Rattus norvegicus Ubl7 Ubiquitin-like protein 7

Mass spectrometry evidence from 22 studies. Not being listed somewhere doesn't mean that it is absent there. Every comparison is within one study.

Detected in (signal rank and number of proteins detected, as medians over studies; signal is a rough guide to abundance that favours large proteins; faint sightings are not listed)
• cultured neuronal cells  #300 of 6300 (1 study)
• spermatids  #1400 of 4200 (1 study)
• spermatocytes  #1800 of 4300 (1 study)
• astrocytes  #1800 of 3700 (1 study)
• testis  #2300 of 5600 (1 study)
• primitive heart tube  #2700 of 7100 (1 study)
• spinal cord  #2800 of 7100 (1 study)
• cardiomyocytes  #2100 of 4000 (1 study)
• cortical neurons  #2300 of 4700 (1 study)
• Sertoli cells  #2400 of 4400 (1 study)
• heart primordium  #3100 of 7200 (1 study)
• INS-1 cells  #2600 of 5000 (1 study)
• liver  #2800 of 5600 (2 studies, 1100 to 4500)
• NR8383 cells  #3000 of 6000 (1 study)
• prostate  #2600 of 3900 (1 study)
• PC12 cells  #2700 of 3900 (1 study)
• trigeminal ganglion  #3200 of 4800 (1 study)
• hippocampus  #4200 of 8000 (3 studies, 3000 to 4700)
• lung  #4300 of 7600 (2 studies, 3400 to 5100)
• heart  #4100 of 6700 (1 study)
• bone marrow mesenchymal stromal cells  #4700 of 7300 (1 study)
• INS-1E cells  #6300 of 10000 (1 study)

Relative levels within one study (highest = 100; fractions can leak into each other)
• testis 100, lung 47, kidney 33
• fractions of INS-1E cells: cytoplasm 100, whole 34, membranes 17, nucleus 7

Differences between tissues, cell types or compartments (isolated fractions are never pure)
• cytoplasm vs total lysate [Rattus norvegicus INS-1E cells]: 2.2x higher (n=3)
• testis vs kidney [Rattus norvegicus]: 3.1x higher (n=4)